vdh Valine dehydrogenase in Streptomyces coelicolor

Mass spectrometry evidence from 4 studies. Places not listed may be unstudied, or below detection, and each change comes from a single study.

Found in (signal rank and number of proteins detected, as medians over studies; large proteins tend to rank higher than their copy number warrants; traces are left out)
- cultured cells | #100 of 2000 (3 studies, 100 to 1100)

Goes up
- 41 h vs 29 h after inoculation (after vs before phosphate depletion) — mycelium of Streptomyces coelicolor M145 from batch fermentations — 3.8x (n=3)
- 65 h vs 33 h after inoculation (after vs before phosphate depletion) — mycelium of Streptomyces coelicolor M1152 from batch fermentations — 2.7x (n=3)
- strain 2H1I vs wild type — Streptomyces coelicolor colonies grown on SFM agar — 1.7x (n=3)
- strain 8H1B vs wild type — Streptomyces coelicolor colonies grown on SFM agar — 1.7x (n=3)
- strain 9H1B vs wild type — Streptomyces coelicolor colonies grown on SFM agar — 1.7x (n=3)